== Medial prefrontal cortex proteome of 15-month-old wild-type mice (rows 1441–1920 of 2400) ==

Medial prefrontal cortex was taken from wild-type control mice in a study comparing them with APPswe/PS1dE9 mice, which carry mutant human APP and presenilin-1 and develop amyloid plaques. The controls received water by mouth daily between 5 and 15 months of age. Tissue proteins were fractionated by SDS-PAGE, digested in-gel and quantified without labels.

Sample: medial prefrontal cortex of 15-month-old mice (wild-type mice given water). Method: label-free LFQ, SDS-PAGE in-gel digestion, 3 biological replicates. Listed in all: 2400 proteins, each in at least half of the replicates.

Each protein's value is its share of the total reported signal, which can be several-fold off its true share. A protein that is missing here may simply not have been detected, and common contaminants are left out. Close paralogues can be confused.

Nova2 [A0A1W2P872]: 42 ppm; Myadm [O35682]: 42 ppm, detected in 2 of 3; Sparcl1 [P70663]: 42 ppm; Hnrnpll [Q921F4]: 42 ppm; Lactb [Q9EP89]: 42 ppm; Map6d1 [Q14BB9]: 42 ppm, detected in 2 of 3; Ppm1a [P49443]: 42 ppm, detected in 2 of 3; Ufc1 [Q9CR09]: 42 ppm, detected in 2 of 3; Actr10 [Q9QZB7]: 42 ppm, detected in 2 of 3; Fkbp1a [P26883]: 41 ppm, detected in 2 of 3; Nudc [O35685]: 41 ppm, detected in 2 of 3; Ptn [P63089]: 41 ppm, detected in 2 of 3; Lrrc57 [Q9D1G5]: 41 ppm; Spag9 [Q58A65]: 41 ppm; Reep2 [Q8VCD6]: 41 ppm, detected in 2 of 3; Snrpb/Snrpn [P27048]: 41 ppm; Cars1 [Q9ER72]: 41 ppm, detected in 2 of 3; Glg1 [Q61543]: 41 ppm; Syt7 [Q9R0N7]: 41 ppm; Atad3a [Q925I1]: 41 ppm, detected in 2 of 3; Kif2a [P28740]: 41 ppm, detected in 2 of 3; Scamp3 [O35609]: 41 ppm, detected in 2 of 3; Nudt2 [P56380]: 41 ppm, detected in 2 of 3; Rpl35 [Q6ZWV7]: 41 ppm, detected in 2 of 3; Rps15 [P62843]: 41 ppm, detected in 2 of 3; Rnh1 [Q91VI7]: 41 ppm; Pip4k2a [O70172]: 41 ppm; Sae1 [Q9R1T2]: 40 ppm, detected in 2 of 3; Tjp1 [P39447]: 40 ppm, detected in 2 of 3; Fahd1 [Q8R0F8]: 40 ppm.
Ddx17 [Q501J6]: 40 ppm, detected in 2 of 3; Snx27 [Q3UHD6]: 40 ppm; Hsd17b4 [P51660]: 40 ppm; Mccc1 [Q99MR8]: 40 ppm, detected in 2 of 3; Trappc3 [O55013]: 40 ppm, detected in 2 of 3; Stx7 [O70439]: 40 ppm; Mtcl3 [Q6NZL0]: 40 ppm; Rpl10/Rpl10l [Q6ZWV3]: 40 ppm; Rps27 [Q6ZWU9]: 40 ppm; Cpne5 [Q8JZW4]: 40 ppm, detected in 2 of 3; Mcts1 [Q9DB27]: 40 ppm, detected in 2 of 3; Arhgef7 [Q9ES28]: 40 ppm, detected in 2 of 3; Plcg1 [Q62077]: 39 ppm; Hmox2 [O70252]: 39 ppm; Pik3r4 [Q8VD65]: 39 ppm; Dctn4 [Q8CBY8]: 39 ppm; Hars1 [Q61035]: 39 ppm; Nif3l1 [Q9EQ80]: 39 ppm, detected in 2 of 3; Them4 [Q3UUI3]: 39 ppm, detected in 2 of 3; Mtfp1 [Q9CRB8]: 38 ppm, detected in 2 of 3; Pde1b [Q01065]: 38 ppm; Scn2b [Q56A07]: 38 ppm; Ptges2 [Q8BWM0]: 38 ppm; Stk32c [Q8QZV4]: 38 ppm; Anp32e [P97822]: 38 ppm; Rpl18a [P62717]: 38 ppm; Hdgfl3 [Q9JMG7]: 38 ppm; Cul3 [Q9JLV5]: 38 ppm, detected in 2 of 3; Lrrc47 [Q505F5]: 38 ppm; Ddx3x/D1Pas1 [Q62167]: 38 ppm, detected in 2 of 3.
Ccar2 [Q8VDP4]: 38 ppm; Adss2 [P46664]: 37 ppm; Strn [O55106]: 37 ppm, detected in 2 of 3; Eif3b [Q8JZQ9]: 37 ppm; Arhgap44 [Q5SSM3]: 37 ppm, detected in 2 of 3; Sgta [Q8BJU0]: 37 ppm; Uba3 [Q8C878]: 37 ppm; Uso1 [Q9Z1Z0]: 37 ppm; Slc2a13 [Q3UHK1]: 37 ppm, detected in 2 of 3; Coro7 [Q9D2V7]: 37 ppm, detected in 2 of 3; Cdh13 [Q9WTR5]: 37 ppm, detected in 2 of 3; Plxna2 [P70207]: 37 ppm; Rab21 [P35282]: 37 ppm; Cmas [Q99KK2]: 37 ppm; H1-4 [P43274]: 37 ppm; Psme2 [P97372]: 37 ppm; Agpat1 [O35083]: 37 ppm, detected in 2 of 3; Nwd2 [Q6P5U7]: 37 ppm; Cul5 [Q9D5V5]: 37 ppm; Wasf3 [Q8VHI6]: 37 ppm, detected in 2 of 3; Tnks1bp1 [P58871]: 37 ppm, detected in 2 of 3; Tmem30a [Q8VEK0]: 37 ppm, detected in 2 of 3; Kpna1 [Q60960]: 37 ppm, detected in 2 of 3; Aldh4a1 [Q8CHT0]: 37 ppm; Vps51 [Q3UVL4]: 37 ppm; Gstm7 [Q6PJ91]: 36 ppm, detected in 2 of 3; Eftud2 [O08810]: 36 ppm; H2bu2/H2bc26/H2bc21 [Q9D2U9]: 36 ppm, detected in 2 of 3; Mpi [Q924M7]: 36 ppm; Lamtor1 [Q9CQ22]: 36 ppm, detected in 2 of 3.
Cst3 [P21460]: 36 ppm, detected in 2 of 3; Fkbp2 [P45878]: 36 ppm, detected in 2 of 3; Faah [O08914]: 36 ppm; Ak2 [Q9WTP6]: 36 ppm; Camk1d [Q8BW96]: 36 ppm, detected in 2 of 3; Hpx [Q91X72]: 36 ppm, detected in 2 of 3; Gucy1a2 [F8VQK3]: 36 ppm, detected in 2 of 3; Rpl35a [O55142]: 36 ppm, detected in 2 of 3; Csnk2a2 [O54833]: 36 ppm, detected in 2 of 3; Mecr [Q9DCS3]: 36 ppm, detected in 2 of 3; Mark2 [Q05512]: 35 ppm, detected in 2 of 3; Cpd [O89001]: 35 ppm; Prpsap2 [Q8R574]: 35 ppm; Cnksr2 [Q80YA9]: 35 ppm; Eipr1 [Q8K0G5]: 35 ppm, detected in 2 of 3; Nid1 [P10493]: 35 ppm, detected in 2 of 3; Srsf1 [Q6PDM2]: 35 ppm; Slc12a2 [P55012]: 35 ppm, detected in 2 of 3; Erp44 [Q9D1Q6]: 35 ppm; Gart [Q64737]: 35 ppm; Gatd1 [Q8BFQ8]: 35 ppm, detected in 2 of 3; Blvra [Q9CY64]: 35 ppm, detected in 2 of 3; Sec23a [Q01405]: 35 ppm; Pmm1 [O35621]: 35 ppm; Ndufaf2 [Q59J78]: 35 ppm, detected in 2 of 3; Entpd2 [O55026]: 35 ppm; Sec22b [O08547]: 35 ppm; Fbxo2 [Q80UW2]: 35 ppm, detected in 2 of 3; Col4a2 [P08122]: 34 ppm, detected in 2 of 3; Pex5l [F8SLP8]: 34 ppm, detected in 2 of 3.
Pck2 [Q8BH04]: 34 ppm, detected in 2 of 3; Timm29 [Q8BGX2]: 34 ppm; Cntn2 [Q61330]: 34 ppm, detected in 2 of 3; Sptbn4 [Q91ZE6]: 34 ppm, detected in 2 of 3; Gspt1 [Q8R050]: 34 ppm; Map7d1 [A2AJI0]: 34 ppm; Eif3l [Q8QZY1]: 34 ppm; Psmd8 [Q9CX56]: 34 ppm; Vps53 [Q8CCB4]: 34 ppm, detected in 2 of 3; Exoc1 [Q8R3S6]: 34 ppm, detected in 2 of 3; Slc7a5 [Q9Z127]: 34 ppm, detected in 2 of 3; Tceal5 [Q8CCT4]: 34 ppm; Mat2a [Q3THS6]: 34 ppm, detected in 2 of 3; Mat2b [Q99LB6]: 33 ppm, detected in 2 of 3; Serpina1e [Q00898]: 33 ppm; Impact [O55091]: 33 ppm, detected in 2 of 3; Lhpp [Q9D7I5]: 33 ppm; Ndufs6 [P52503]: 33 ppm; Cacna1a [P97445]: 33 ppm, detected in 2 of 3; Asah1 [Q9WV54]: 33 ppm; Kbtbd11 [Q8BNW9]: 33 ppm, detected in 2 of 3; Rbbp4 [Q60972]: 33 ppm, detected in 2 of 3; Cryz [P47199]: 33 ppm, detected in 2 of 3; Hnrnph2 [P70333]: 33 ppm, detected in 2 of 3; Kctd12 [Q6WVG3]: 33 ppm; Rhot1 [Q8BG51]: 32 ppm; Exoc4 [O35382]: 32 ppm; Mars1 [Q68FL6]: 32 ppm; Csde1 [Q91W50]: 32 ppm, detected in 2 of 3; Gna13 [P27601]: 32 ppm, detected in 2 of 3.
Eif5 [P59325]: 32 ppm; Ahsa1 [Q8BK64]: 32 ppm; Vps52 [Q8C754]: 32 ppm; Hcn1 [O88704]: 32 ppm, detected in 2 of 3; Naca [Q60817]: 32 ppm; U2af2 [P26369]: 32 ppm; Ephx2 [P34914]: 32 ppm; Grk2 [Q99MK8]: 32 ppm, detected in 2 of 3; Coq9 [Q8K1Z0]: 32 ppm; Wdr13 [Q91V09]: 32 ppm; Atp1b3 [P97370]: 32 ppm; Psip1 [Q99JF8]: 31 ppm; Ppp6c [Q9CQR6]: 31 ppm; Uchl3/Uchl4 [Q9JKB1]: 31 ppm; Bcat1 [P24288]: 31 ppm, detected in 2 of 3; Vps45 [P97390]: 31 ppm; Pak2 [Q8CIN4]: 31 ppm; Ipo4 [Q8VI75]: 31 ppm; Rragc/Rragd [Q99K70]: 31 ppm; Ptms [Q66JR8]: 31 ppm, detected in 2 of 3; Nolc1 [E9Q5C9]: 31 ppm; Rpl36a [P83882]: 31 ppm, detected in 2 of 3; Nrxn2 [E9Q7X7]: 31 ppm, detected in 2 of 3; Rpl19 [P84099]: 31 ppm; Clcn4 [Q61418]: 31 ppm; Diaph1 [O08808]: 31 ppm; Kars1 [Q99MN1]: 31 ppm, detected in 2 of 3; Wdr44 [Q6NVE8]: 31 ppm, detected in 2 of 3; Eif4a3 [Q91VC3]: 31 ppm, detected in 2 of 3; Cd200 [O54901]: 31 ppm, detected in 2 of 3.
Rpl13a [P19253]: 31 ppm; Cyb5r1 [Q9DB73]: 31 ppm, detected in 2 of 3; Acadm [P45952]: 31 ppm, detected in 2 of 3; Cyp46a1 [Q9WVK8]: 31 ppm; Camkk1 [Q8VBY2]: 31 ppm, detected in 2 of 3; Slc25a18 [Q9DB41]: 30 ppm; Ssb [P32067]: 30 ppm; Rps24 [P62849]: 30 ppm, detected in 2 of 3; Uqcrh [P99028]: 30 ppm, detected in 2 of 3; Cox5a [P12787]: 30 ppm, detected in 2 of 3; Trappc8 [Q8BJI6]: 30 ppm; Uba6 [Q8C7R4]: 30 ppm; Ptrh2 [Q8R2Y8]: 30 ppm, detected in 2 of 3; Myl12b [Q3THE2]: 30 ppm, detected in 2 of 3; Ruvbl1 [P60122]: 30 ppm, detected in 2 of 3; H2az2/H2az1 [Q3THW5]: 30 ppm, detected in 2 of 3; Pycr3 [Q9DCC4]: 30 ppm; Usp15 [Q8R5H1]: 30 ppm; Dnah6 [E9Q3H7]: 30 ppm, detected in 2 of 3; Ubqln1 [Q8R317]: 30 ppm; Arfip2 [Q8K221]: 30 ppm, detected in 2 of 3; Exoc8 [Q6PGF7]: 29 ppm; Grm7 [Q68ED2]: 29 ppm; Phpt1 [Q9DAK9]: 29 ppm, detected in 2 of 3; Gnb4 [P29387]: 29 ppm; Slc25a46 [Q9CQS4]: 29 ppm; Pgam5 [Q8BX10]: 29 ppm, detected in 2 of 3; Fsd1 [Q7TPM6]: 29 ppm; Cenpv [Q9CXS4]: 29 ppm; Cttnbp2 [B9EJA2]: 29 ppm, detected in 2 of 3.
Lypla1 [P97823]: 29 ppm, detected in 2 of 3; Fech [P22315]: 29 ppm; Mfn2 [Q80U63]: 29 ppm; Atp9a [O70228]: 29 ppm, detected in 2 of 3; Copb1 [Q9JIF7]: 29 ppm, detected in 2 of 3; Nlgn2 [Q69ZK9]: 29 ppm; Capns1 [O88456]: 29 ppm; Cul2 [Q9D4H8]: 29 ppm; Pdia4 [P08003]: 29 ppm, detected in 2 of 3; Mdp1 [Q9D967]: 29 ppm, detected in 2 of 3; Psmd4 [O35226]: 29 ppm, detected in 2 of 3; Pacsin2 [Q9WVE8]: 29 ppm; Dhx15 [O35286]: 28 ppm; Armc10 [Q9D0L7]: 28 ppm; Fubp1 [Q91WJ8]: 28 ppm, detected in 2 of 3; Ptk2 [P34152]: 28 ppm; Mical3 [Q8CJ19]: 28 ppm, detected in 2 of 3; Eif1ax/Eif1a [Q8BMJ3]: 28 ppm, detected in 2 of 3; Hsd17b12 [O70503]: 28 ppm; Slc6a7 [Q6PGE7]: 28 ppm, detected in 2 of 3; Wdr47 [Q8CGF6]: 28 ppm; Igkc [I6L978]: 28 ppm, detected in 2 of 3; Vps26a [P40336]: 28 ppm; Nans [Q99J77]: 28 ppm, detected in 2 of 3; Cep170b [Q80U49]: 28 ppm, detected in 2 of 3; Rpl24 [Q8BP67]: 28 ppm, detected in 2 of 3; Eif3e [P60229]: 28 ppm; Nipsnap3b [Q9CQE1]: 27 ppm; Twf1 [Q91YR1]: 27 ppm, detected in 2 of 3; Ppif [Q99KR7]: 27 ppm, detected in 2 of 3.
Ppp1r2 [Q9DCL8]: 27 ppm; Lnpep [Q8C129]: 27 ppm, detected in 2 of 3; Slc9a6 [A1L3P4]: 27 ppm; Armc8 [Q9DBR3]: 27 ppm, detected in 2 of 3; Rab27b [Q99P58]: 27 ppm; Dagla [Q6WQJ1]: 27 ppm, detected in 2 of 3; Sart3 [Q9JLI8]: 27 ppm, detected in 2 of 3; Comt [O88587]: 27 ppm; Rabl6 [Q5U3K5]: 27 ppm; Ergic1 [Q9DC16]: 27 ppm; Pcyt2 [Q922E4]: 27 ppm, detected in 2 of 3; Ptprd [Q64487]: 27 ppm; Plxnb1 [Q8CJH3]: 27 ppm; Pak3 [Q61036]: 27 ppm, detected in 2 of 3; Nudt11/Nudt10 [P0C028]: 27 ppm, detected in 2 of 3; Mecp2 [Q9Z2D6]: 27 ppm; Pick1 [Q8C1W2]: 27 ppm; Fbxo41 [Q6NS60]: 27 ppm; Uqcrb [Q9D855]: 27 ppm, detected in 2 of 3; Elavl4 [Q61701]: 27 ppm, detected in 2 of 3; Hspb1 [P14602]: 27 ppm; Eif3i [Q9QZD9]: 26 ppm, detected in 2 of 3; Mmut [P16332]: 26 ppm, detected in 2 of 3; Mapk8ip3 [Q9ESN9]: 26 ppm, detected in 2 of 3; Cdc37 [Q61081]: 26 ppm, detected in 2 of 3; Txnrd2 [Q9JLT4]: 26 ppm, detected in 2 of 3; FAM120A [Q6A0A9]: 26 ppm, detected in 2 of 3; Numbl [O08919]: 26 ppm; Dclk2 [Q6PGN3]: 26 ppm, detected in 2 of 3; Ca1 [P13634]: 26 ppm.
Gabrb2 [P63137]: 26 ppm, detected in 2 of 3; Agrn [A2ASQ1]: 26 ppm; Eif3f [Q9DCH4]: 26 ppm, detected in 2 of 3; Nln [Q91YP2]: 26 ppm, detected in 2 of 3; Snx4 [Q91YJ2]: 26 ppm; Ppp1cc [P63087]: 26 ppm, detected in 2 of 3; Hp1bp3 [Q3TEA8]: 26 ppm; Eif3h [Q91WK2]: 26 ppm, detected in 2 of 3; Rpl37a [P61514]: 26 ppm, detected in 2 of 3; Vcpip1 [Q8CDG3]: 26 ppm, detected in 2 of 3; Tbc1d10b [Q8BHL3]: 26 ppm, detected in 2 of 3; Dlgap1 [Q9D415]: 26 ppm, detected in 2 of 3; Lrrc59 [Q922Q8]: 26 ppm; Ankfy1 [Q810B6]: 25 ppm, detected in 2 of 3; Slc27a4 [Q91VE0]: 25 ppm; Clcn6 [O35454]: 25 ppm; Vamp1 [Q62442]: 25 ppm, detected in 2 of 3; Klc2 [O88448]: 25 ppm, detected in 2 of 3; Rmdn3 [Q3UJU9]: 25 ppm, detected in 2 of 3; Ddx6 [P54823]: 25 ppm, detected in 2 of 3; Atxn10 [P28658]: 25 ppm, detected in 2 of 3; Rab2b [P59279]: 25 ppm, detected in 2 of 3; Syne1 [Q6ZWR6]: 25 ppm; Praf2 [Q9JIG8]: 25 ppm; Plcxd3 [Q8BLJ3]: 25 ppm, detected in 2 of 3; Slc4a1 [P04919]: 25 ppm, detected in 2 of 3; Tmem11 [Q8BK08]: 25 ppm, detected in 2 of 3; Olfm1 [O88998]: 25 ppm; Dlgap3 [Q6PFD5]: 25 ppm; Sord [Q64442]: 24 ppm, detected in 2 of 3.
Camkk2 [Q8C078]: 24 ppm; Etfdh [Q921G7]: 24 ppm, detected in 2 of 3; Cacnb4 [Q8R0S4]: 24 ppm; Hnrnpdl [Q9Z130]: 24 ppm, detected in 2 of 3; Trap1 [Q9CQN1]: 24 ppm, detected in 2 of 3; Sf3b2 [Q3UJB0]: 24 ppm, detected in 2 of 3; Uap1l1 [Q3TW96]: 24 ppm; Mettl26 [Q9DCS2]: 24 ppm, detected in 2 of 3; Ndufa3 [Q9CQ91]: 24 ppm, detected in 2 of 3; Myl9 [Q9CQ19]: 24 ppm, detected in 2 of 3; Gmpr [Q9DCZ1]: 24 ppm, detected in 2 of 3; Serpinb6 [Q60854]: 24 ppm, detected in 2 of 3; Psph [Q99LS3]: 24 ppm; Ecpas [Q6PDI5]: 24 ppm, detected in 2 of 3; Mon2 [Q80TL7]: 24 ppm; Hycc2 [Q8C729]: 24 ppm; Eif2s1 [Q6ZWX6]: 24 ppm; Opa3 [Q505D7]: 24 ppm; Dgkh [D3YXJ0]: 24 ppm, detected in 2 of 3; Arl8b [Q9CQW2]: 24 ppm, detected in 2 of 3; Eri3 [Q8C460]: 24 ppm, detected in 2 of 3; Gprc5b [Q923Z0]: 24 ppm, detected in 2 of 3; Dgke [Q9R1C6]: 24 ppm; Snrpa [Q62189]: 24 ppm; Synj2bp [Q9D6K5]: 24 ppm, detected in 2 of 3; Sf1 [Q64213]: 24 ppm, detected in 2 of 3; Phactr1 [Q2M3X8]: 24 ppm; Prmt1 [Q9JIF0]: 24 ppm, detected in 2 of 3; Slc44a2 [Q8BY89]: 24 ppm, detected in 2 of 3; Hmgcs1 [Q8JZK9]: 23 ppm.
Arhgap5 [P97393]: 23 ppm, detected in 2 of 3; Rab6b [P61294]: 23 ppm, detected in 2 of 3; Mydgf [Q9CPT4]: 23 ppm, detected in 2 of 3; Cbx3 [P23198]: 23 ppm, detected in 2 of 3; Alyref/Alyref2 [O08583]: 23 ppm; Ube2v1 [Q9CZY3]: 23 ppm, detected in 2 of 3; Hsd17b11 [Q9EQ06]: 23 ppm; Ralgapa1 [Q6GYP7]: 23 ppm, detected in 2 of 3; Zc2hc1a [Q8BJH1]: 23 ppm; Kpna6 [O35345]: 23 ppm, detected in 2 of 3; Hint3 [Q9CPS6]: 23 ppm, detected in 2 of 3; Pdk2 [Q9JK42]: 23 ppm, detected in 2 of 3; Rptor [Q8K4Q0]: 23 ppm; Thrap3 [Q569Z6]: 23 ppm, detected in 2 of 3; Oplah [Q8K010]: 23 ppm, detected in 2 of 3; Dync1i2 [O88487]: 23 ppm, detected in 2 of 3; Agfg1 [Q8K2K6]: 23 ppm; Prkcsh [O08795]: 23 ppm, detected in 2 of 3; Emc1 [Q8C7X2]: 23 ppm; Nadk2 [Q8C5H8]: 23 ppm, detected in 2 of 3; Exoc5 [Q3TPX4]: 23 ppm; Safb [D3YXK2]: 22 ppm, detected in 2 of 3; Ctnna1 [P26231]: 22 ppm, detected in 2 of 3; Galk1 [Q9R0N0]: 22 ppm, detected in 2 of 3; Nid2 [O88322]: 22 ppm, detected in 2 of 3; Eml2 [Q7TNG5]: 22 ppm; Taok1 [Q5F2E8]: 22 ppm; Nit2 [Q9JHW2]: 22 ppm; Nisch [Q80TM9]: 22 ppm; Ehd4 [Q9EQP2]: 22 ppm, detected in 2 of 3.
Arcn1 [Q5XJY5]: 22 ppm, detected in 2 of 3; Slc4a7 [U3RKD2]: 22 ppm; Cyria [Q8BHZ0]: 22 ppm; Tanc2 [A2A690]: 22 ppm, detected in 2 of 3; Mtx1 [P47802]: 22 ppm; Ank1 [Q02357]: 22 ppm; Capn5 [O08688]: 22 ppm, detected in 2 of 3; Osbpl8 [B9EJ86]: 22 ppm; Nras [P08556]: 22 ppm, detected in 2 of 3; D430041D05Rik [D3YZ21]: 22 ppm; Dcxr [Q91X52]: 21 ppm, detected in 2 of 3; Clpp [O88696]: 21 ppm; C2cd2l [Q80X80]: 21 ppm, detected in 2 of 3; Anpep [P97449]: 21 ppm; Frrs1l [B1AXV0]: 21 ppm; Exoc2 [Q9D4H1]: 21 ppm; Crkl [P47941]: 21 ppm, detected in 2 of 3; Clybl [Q8R4N0]: 21 ppm; Rdx [P26043]: 21 ppm, detected in 2 of 3; Hexa [P29416]: 21 ppm; RO60 [O08848]: 21 ppm; Khdrbs1 [Q60749]: 21 ppm, detected in 2 of 3; Tomm34 [Q9CYG7]: 21 ppm; Faf2 [Q3TDN2]: 21 ppm; Macrod1 [Q922B1]: 21 ppm; Pithd1 [Q8BWR2]: 20 ppm; Thnsl1 [Q8BH55]: 20 ppm, detected in 2 of 3; Tsnax [Q9QZE7]: 20 ppm; Dnal1 [Q05A62]: 20 ppm, detected in 2 of 3; Rplp2 [P99027]: 20 ppm, detected in 2 of 3.
Nt5c3a [Q9D020]: 20 ppm; Exog [Q8C163]: 20 ppm, detected in 2 of 3; Prodh [Q9WU79]: 20 ppm, detected in 2 of 3; Chmp4b [Q9D8B3]: 20 ppm, detected in 2 of 3; Pycr2 [Q922Q4]: 20 ppm; Fah [P35505]: 20 ppm, detected in 2 of 3; Magi2 [Q9WVQ1]: 20 ppm, detected in 2 of 3; Slc25a1 [Q8JZU2]: 20 ppm; Chm [Q9QXG2]: 20 ppm, detected in 2 of 3; Micu3 [Q9CTY5]: 20 ppm; Setd7 [Q8VHL1]: 20 ppm, detected in 2 of 3; Clasp1 [J3QP81]: 20 ppm; Rnf214 [Q8BFU3]: 20 ppm, detected in 2 of 3; 2310061I04Rik [Q497V8]: 20 ppm, detected in 2 of 3; Fn3krp [Q8K274]: 20 ppm, detected in 2 of 3; Ttyh3 [Q6P5F7]: 20 ppm, detected in 2 of 3; Tceal3 [Q8R0A5]: 20 ppm, detected in 2 of 3; Cpne1 [Q8C166]: 19 ppm, detected in 2 of 3; Agpat3 [Q9D517]: 19 ppm, detected in 2 of 3; Idi1 [P58044]: 19 ppm; Acot2 [Q9QYR9]: 19 ppm, detected in 2 of 3; Lcmt1 [A2RTH5]: 19 ppm, detected in 2 of 3; Bcan [Q61361]: 19 ppm, detected in 2 of 3; Bcap31 [Q61335]: 19 ppm, detected in 2 of 3; Kif3a [P28741]: 19 ppm, detected in 2 of 3; Tmed7 [E9Q7G1]: 19 ppm; Pdk1 [Q8BFP9]: 19 ppm, detected in 2 of 3; Slc44a1 [Q6X893]: 19 ppm; Sec14l2 [Q99J08]: 19 ppm, detected in 2 of 3; Tiprl [Q8BH58]: 19 ppm.
Slc23a2 [Q9EPR4]: 19 ppm, detected in 2 of 3; Rangap1 [P46061]: 19 ppm, detected in 2 of 3; Rnmt [Q9D0L8]: 19 ppm; Txndc17 [Q9CQM5]: 19 ppm, detected in 2 of 3; Pcyox1l [Q8C7K6]: 19 ppm, detected in 2 of 3; Ruvbl2 [Q9WTM5]: 19 ppm; Tmem33 [Q9CR67]: 19 ppm, detected in 2 of 3; Fn1 [B7ZNJ1]: 19 ppm, detected in 2 of 3; Stx6 [Q9JKK1]: 19 ppm; Ppip5k1 [A2ARP1]: 19 ppm; Tmx3 [Q8BXZ1]: 18 ppm, detected in 2 of 3; Hsdl1 [Q8BTX9]: 18 ppm; Puf60 [Q3UEB3]: 18 ppm, detected in 2 of 3; Vwa8 [Q8CC88]: 18 ppm; Stub1 [Q9WUD1]: 18 ppm, detected in 2 of 3; Ndrg1 [Q62433]: 18 ppm, detected in 2 of 3; Exoc7 [O35250]: 18 ppm; Pde4d [Q01063]: 18 ppm, detected in 2 of 3; Snta1 [Q61234]: 18 ppm; Ahsg [P29699]: 18 ppm, detected in 2 of 3; Aimp1 [P31230]: 18 ppm, detected in 2 of 3; Hook3 [Q8BUK6]: 18 ppm, detected in 2 of 3; Slc4a8 [Q8JZR6]: 18 ppm, detected in 2 of 3; Zzef1 [Q5SSH7]: 18 ppm, detected in 2 of 3; Cyld [Q80TQ2]: 18 ppm, detected in 2 of 3; Tenm4 [Q3UHK6]: 18 ppm, detected in 2 of 3; Plxnb2 [B2RXS4]: 18 ppm, detected in 2 of 3; Pdp1 [Q3UV70]: 18 ppm; Fermt2 [Q8CIB5]: 18 ppm, detected in 2 of 3; Vps33a [Q9D2N9]: 18 ppm, detected in 2 of 3.
Uba5 [Q8VE47]: 18 ppm; Tmod1 [P49813]: 18 ppm, detected in 2 of 3; L2hgdh [Q91YP0]: 18 ppm; Ppp1r12a [Q9DBR7]: 17 ppm, detected in 2 of 3; Anxa3 [O35639]: 17 ppm, detected in 2 of 3; Drg2 [Q9QXB9]: 17 ppm, detected in 2 of 3; Exoc3 [Q6KAR6]: 17 ppm, detected in 2 of 3; Erlin2 [Q8BFZ9]: 17 ppm, detected in 2 of 3; Tpm2 [P58774]: 17 ppm, detected in 2 of 3; Cope [O89079]: 17 ppm; Nrdc [Q8BHG1]: 17 ppm, detected in 2 of 3; Kif3b [Q61771]: 17 ppm, detected in 2 of 3; Ppih [Q9D868]: 17 ppm, detected in 2 of 3; Dcps [Q9DAR7]: 17 ppm, detected in 2 of 3; Ech1 [O35459]: 17 ppm; Ppp6r2 [Q8R3Q2]: 17 ppm; Bclaf1 [Q8K019]: 17 ppm, detected in 2 of 3; Trappc11 [B2RXC1]: 17 ppm, detected in 2 of 3; Lrpap1 [P55302]: 17 ppm, detected in 2 of 3; Irgq [Q8VIM9]: 17 ppm, detected in 2 of 3; Cdc42bpa [Q3UU96]: 17 ppm, detected in 2 of 3; Acsl1 [P41216]: 17 ppm; Ociad1 [Q9CRD0]: 17 ppm; Adgrb3 [Q80ZF8]: 17 ppm, detected in 2 of 3; Ppp6r3 [Q922D4]: 17 ppm, detected in 2 of 3; Dctn6 [Q9WUB4]: 17 ppm, detected in 2 of 3; Pgam2 [O70250]: 17 ppm; Eloc [P83940]: 17 ppm, detected in 2 of 3; Syt2 [P46097]: 17 ppm, detected in 2 of 3; Lcp1 [Q61233]: 17 ppm, detected in 2 of 3.